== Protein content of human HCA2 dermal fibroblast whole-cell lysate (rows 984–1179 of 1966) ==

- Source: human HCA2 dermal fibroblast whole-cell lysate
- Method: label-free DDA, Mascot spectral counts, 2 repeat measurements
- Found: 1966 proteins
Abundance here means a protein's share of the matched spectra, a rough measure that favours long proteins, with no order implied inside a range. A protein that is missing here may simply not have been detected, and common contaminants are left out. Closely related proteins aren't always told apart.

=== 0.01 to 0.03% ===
- ABCE1 ATP-binding cassette sub-family E member 1 [P61221]
- ACIN1 Apoptotic chromatin condensation inducer in the nucleus [Q9UKV3]
- ACTL6A Actin-like protein 6A [O96019]
- ACY1 Aminoacylase-1 [Q03154]
- ADI1 Acireductone dioxygenase [Q9BV57]
- AGFG1 Arf-GAP domain and FG repeat-containing protein 1 [P52594]
- AK3 GTP:AMP phosphotransferase AK3, mitochondrial [Q9UIJ7]
- AKAP12 A-kinase anchor protein 12 [Q02952]
- ANP32A Acidic leucine-rich nuclear phosphoprotein 32 family member A [P39687]
- AP1B1 AP-1 complex subunit beta-1 [Q10567]
- APPL1 DCC-interacting protein 13-alpha [Q9UKG1]
- ARF4 ADP-ribosylation factor 4 [P18085]
- ARF6 ADP-ribosylation factor 6 [P62330]
- ARFGAP1 ADP-ribosylation factor GTPase-activating protein 1 [Q8N6T3]
- ARFGAP3 ADP-ribosylation factor GTPase-activating protein 3 [Q9NP61]
- ASAH1 Acid ceramidase [Q13510]
- ATXN2 Ataxin-2 [Q99700]
- BCAS2 Pre-mRNA-splicing factor SPF27 [O75934]
- BCLAF1 Bcl-2-associated transcription factor 1 [Q9NYF8]
- BIN1 Myc box-dependent-interacting protein 1 [O00499]
- BSG Basigin [P35613]
- BUB3 Mitotic checkpoint protein BUB3 [O43684]
- C11orf68 UPF0696 protein C11orf68 [Q9H3H3]
- C1QBP Complement component 1 Q subcomponent-binding protein, mitochondrial [Q07021]
- CARM1 Histone-arginine methyltransferase CARM1 [Q86X55]
- CARS1 Cysteine--tRNA ligase, cytoplasmic [P49589]
- CCAR2 Cell cycle and apoptosis regulator protein 2 [Q8N163]
- CD2AP CD2-associated protein [Q9Y5K6]
- CEP170 Centrosomal protein of 170 kDa [Q5SW79]
- CHCHD3 MICOS complex subunit MIC19 [Q9NX63]
- CIRBP Cold-inducible RNA-binding protein [Q14011]
- CLIC2 Chloride intracellular channel protein 2 [O15247]
- CLTB Clathrin light chain B [P09497]
- COMMD9 COMM domain-containing protein 9 [Q9P000]
- CRYAB Alpha-crystallin B chain [P02511]
- CSE1L Exportin-2 [P55060]
- DDAH2 Putative hydrolase DDAH2 [O95865]
- DECR1 2,4-dienoyl-CoA reductase [(3E)-enoyl-CoA-producing], mitochondrial [Q16698]
- DKC1 H/ACA ribonucleoprotein complex subunit DKC1 [O60832]
- DNAJC3 DnaJ homolog subfamily C member 3 [Q13217]
- EBNA1BP2 Probable rRNA-processing protein EBP2 [Q99848]
- ECI1 Enoyl-CoA delta isomerase 1, mitochondrial [P42126]
- ECI2 Enoyl-CoA delta isomerase 2 [O75521]
- EEF1B2 Elongation factor 1-beta [P24534]
- EEF1E1 Eukaryotic translation elongation factor 1 epsilon-1 [O43324]
- EIF1B/EIF1 Eukaryotic translation initiation factor 1b [O60739]
- EIF3B Eukaryotic translation initiation factor 3 subunit B [P55884]
- EIF3E Eukaryotic translation initiation factor 3 subunit E [P60228]
- ELMO2 Engulfment and cell motility protein 2 [Q96JJ3]
- ENSA Alpha-endosulfine [O43768]
- EPN1 Epsin-1 [Q9Y6I3]
- EPS15 Epidermal growth factor receptor substrate 15 [P42566]
- EPS8 Epidermal growth factor receptor kinase substrate 8 [Q12929]
- ERH Enhancer of rudimentary homolog [P84090]
- ERLIN2 Erlin-2 [O94905]
- EWSR1 RNA-binding protein EWS [Q01844]
- EXOC4 Exocyst complex component 4 [Q96A65]
- FAM50A Protein FAM50A [Q14320]
- FAP Prolyl endopeptidase FAP [Q12884]
- FBLN1 Fibulin-1 [P23142]
- FGF2 Fibroblast growth factor 2 [P09038]
- FIS1 Mitochondrial fission 1 protein [Q9Y3D6]
- FKBP7 Peptidyl-prolyl cis-trans isomerase FKBP7 [Q9Y680]
- GAMT Guanidinoacetate N-methyltransferase [Q14353]
- GATD3 Glutamine amidotransferase-like class 1 domain-containing protein 3, mitochondrial [P0DPI2]
- GLOD4 Glyoxalase domain-containing protein 4 [Q9HC38]
- GNB1 Guanine nucleotide-binding protein G(I)/G(S)/G(T) subunit beta-1 [P62873]
- GNG12 Guanine nucleotide-binding protein G(I)/G(S)/G(O) subunit gamma-12 [Q9UBI6]
- GORASP2 Golgi reassembly-stacking protein 2 [Q9H8Y8]
- GSS Glutathione synthetase [P48637]
- H3-4/H3C1/H3C15/… Histone H3.1t [Q16695]
- HAGH Hydroxyacylglutathione hydrolase, mitochondrial [Q16775]
- HCFC1 Host cell factor 1 [P51610]
- HINT2 Adenosine 5'-monophosphoramidase HINT2 [Q9BX68]
- HLA-C HLA class I histocompatibility antigen, C alpha chain [P10321]
- HMGCL Hydroxymethylglutaryl-CoA lyase, mitochondrial [P35914]
- HP1BP3 Heterochromatin protein 1-binding protein 3 [Q5SSJ5]
- HTRA1 Serine protease HTRA1 [Q92743]
- HYI Putative hydroxypyruvate isomerase [Q5T013]
- IARS2 Isoleucine--tRNA ligase, mitochondrial [Q9NSE4]
- IDH2 Isocitrate dehydrogenase [NADP], mitochondrial [P48735]
- IGF2R Cation-independent mannose-6-phosphate receptor [P11717]
- IL1RN Interleukin-1 receptor antagonist protein [P18510]
- INF2 Inverted formin-2 [Q27J81]
- IPO7 Importin-7 [O95373]
- ITPA Inosine triphosphate pyrophosphatase [Q9BY32]
- ITPR3 Inositol 1,4,5-trisphosphate-gated calcium channel ITPR3 [Q14573]
- IVD Isovaleryl-CoA dehydrogenase, mitochondrial [P26440]
- KCTD12 BTB/POZ domain-containing protein KCTD12 [Q96CX2]
- KLC2 Kinesin light chain 2 [Q9H0B6]
- KPNA3 Importin subunit alpha-4 [O00505]
- LAMTOR3 Ragulator complex protein LAMTOR3 [Q9UHA4]
- LAMTOR5 Ragulator complex protein LAMTOR5 [O43504]
- LSM1 U6 snRNA-associated Sm-like protein LSm1 [O15116]
- LYPLA2 Acyl-protein thioesterase 2 [O95372]
- LZTFL1 Leucine zipper transcription factor-like protein 1 [Q9NQ48]
- MAPT Microtubule-associated protein tau [P10636]
- MAT2A S-adenosylmethionine synthase isoform type-2 [P31153]
- MBNL1 Muscleblind-like protein 1 [Q9NR56]
- MCCC1 Methylcrotonoyl-CoA carboxylase subunit alpha, mitochondrial [Q96RQ3]
- MPI Mannose-6-phosphate isomerase [P34949]
- MRPL49 Large ribosomal subunit protein mL49 [Q13405]
- MRPS18B Small ribosomal subunit protein mS40 [Q9Y676]
- MRPS36 28S ribosomal protein S36, mitochondrial [RT36_HUMAN]
- MT2A Metallothionein-2 [P02795]
- MYDGF Myeloid-derived growth factor [Q969H8]
- MYO1D Unconventional myosin-Id [O94832]
- NACA Nascent polypeptide-associated complex subunit alpha, muscle-specific form [E9PAV3]
- NDUFA5 NADH dehydrogenase [ubiquinone] 1 alpha subcomplex subunit 5 [Q16718]
- NFKB1 Nuclear factor NF-kappa-B p105 subunit [P19838]
- NHERF2 Na(+)/H(+) exchange regulatory cofactor NHE-RF2 [Q15599]
- NIBAN1 Protein Niban 1 [Q9BZQ8]
- NOP58 Nucleolar protein 58 [Q9Y2X3]
- NOSIP Nitric oxide synthase-interacting protein [Q9Y314]
- NPC1 NPC intracellular cholesterol transporter 1 [O15118]
- NUDT4 Diphosphoinositol polyphosphate phosphohydrolase 2 [Q9NZJ9]
- NUMB Protein numb homolog [P49757]
- NUP133 Nuclear pore complex protein Nup133 [Q8WUM0]
- PARVA Alpha-parvin [Q9NVD7]
- PBDC1 Protein PBDC1 [Q9BVG4]
- PDCD10 Programmed cell death protein 10 [Q9BUL8]
- PFAS Phosphoribosylformylglycinamidine synthase [O15067]
- PFDN5 Prefoldin subunit 5 [Q99471]
- PFDN6 Prefoldin subunit 6 [O15212]
- PGRMC1 Membrane-associated progesterone receptor component 1 [O00264]
- PHPT1 14 kDa phosphohistidine phosphatase [Q9NRX4]
- PIN1 Peptidyl-prolyl cis-trans isomerase NIMA-interacting 1 [Q13526]
- POR NADPH--cytochrome P450 reductase [P16435]
- PPFIBP1 Liprin-beta-1 [Q86W92]
- PPP2CA/PPP2CB Serine/threonine-protein phosphatase 2A catalytic subunit alpha isoform [P67775]
- PRKAR2A cAMP-dependent protein kinase type II-alpha regulatory subunit [P13861]
- PSMA2 Proteasome subunit alpha type-2 [P25787]
- PSMD12 26S proteasome non-ATPase regulatory subunit 12 [O00232]
- PSMD13 26S proteasome non-ATPase regulatory subunit 13 [Q9UNM6]
- PSMD14 26S proteasome non-ATPase regulatory subunit 14 [O00487]
- PSME3 Proteasome activator complex subunit 3 [P61289]
- PTPA Serine/threonine-protein phosphatase 2A activator [Q15257]
- PURB Transcriptional regulator protein Pur-beta [Q96QR8]
- RABEP1 Rab GTPase-binding effector protein 1 [Q15276]
- RALY RNA-binding protein Raly [Q9UKM9]
- RANGAP1 Ran GTPase-activating protein 1 [P46060]
- RCC1 Regulator of chromosome condensation [P18754]
- RCC2 Protein RCC2 [Q9P258]
- RELA Transcription factor p65 [Q04206]
- RNPEP Aminopeptidase B [Q9H4A4]
- RPA2 Replication protein A 32 kDa subunit [P15927]
- RPA3 Replication protein A 14 kDa subunit [P35244]
- RPAP3 RNA polymerase II-associated protein 3 [Q9H6T3]
- RPL15 Large ribosomal subunit protein eL15 [P61313]
- RPL27 Large ribosomal subunit protein eL27 [P61353]
- RPL32 Large ribosomal subunit protein eL32 [P62910]
- RPL37A/RPL37AP8 Large ribosomal subunit protein eL43 [P61513]
- RPRD1B Regulation of nuclear pre-mRNA domain-containing protein 1B [Q9NQG5]
- RPS16 Small ribosomal subunit protein uS9 [P62249]
- RPS23 Small ribosomal subunit protein uS12 [P62266]
- RPS9 Small ribosomal subunit protein uS4 [P46781]
- SAFB Scaffold attachment factor B1 [Q15424]
- SDF4 45 kDa calcium-binding protein [Q9BRK5]
- SDHB Succinate dehydrogenase [ubiquinone] iron-sulfur subunit, mitochondrial [P21912]
- SEC24C Protein transport protein Sec24C [P53992]
- SELENOF Selenoprotein F [O60613]
- SEPTIN8 Septin-8 [Q92599]
- SET Protein SET [Q01105]
- SFXN3 Sideroflexin-3 [Q9BWM7]
- SMC1A Structural maintenance of chromosomes protein 1A [Q14683]
- SNRPD3 Small nuclear ribonucleoprotein Sm D3 [P62318]
- SNU13 NHP2-like protein 1 [P55769]
- SNX2 Sorting nexin-2 [O60749]
- SOD1 Superoxide dismutase [Cu-Zn] [P00441]
- SON Protein SON [P18583]
- SP100 Nuclear autoantigen Sp-100 [P23497]
- SQSTM1 Sequestosome-1 [Q13501]
- SRP72 Signal recognition particle subunit SRP72 [O76094]
- SRSF9 Serine/arginine-rich splicing factor 9 [Q13242]
- SSRP1 FACT complex subunit SSRP1 [Q08945]
- ST13 Hsc70-interacting protein [P50502]
- TAGLN Transgelin [Q01995]
- TBCB Tubulin-folding cofactor B [Q99426]
- TCOF1 Treacle protein [Q13428]
- THSD4 Thrombospondin type-1 domain-containing protein 4 [Q6ZMP0]
- TIAL1 Nucleolysin TIAR [Q01085]
- TMED2 Transmembrane emp24 domain-containing protein 2 [Q15363]
- TMED9 Transmembrane emp24 domain-containing protein 9 [Q9BVK6]
- TMOD1 Tropomodulin-1 [P28289]
- TNPO1 Transportin-1 [Q92973]
- TSNAX Translin-associated protein X [Q99598]
- TUBB6 Tubulin beta-6 chain [Q9BUF5]
- UBE2N Ubiquitin-conjugating enzyme E2 N [P61088]
- UBQLN2 Ubiquilin-2 [Q9UHD9]
- UQCRB Cytochrome b-c1 complex subunit 7 [P14927]
- UQCRC2 Cytochrome b-c1 complex subunit 2, mitochondrial [P22695]
- VARS1 Valine--tRNA ligase [P26640]
- VPS13C Intermembrane lipid transfer protein VPS13C [Q709C8]
- VPS37B Vacuolar protein sorting-associated protein 37B [Q9H9H4]
- YBX3 Y-box-binding protein 3 [P16989]
- ZC3H14 Zinc finger CCCH domain-containing protein 14 [Q6PJT7]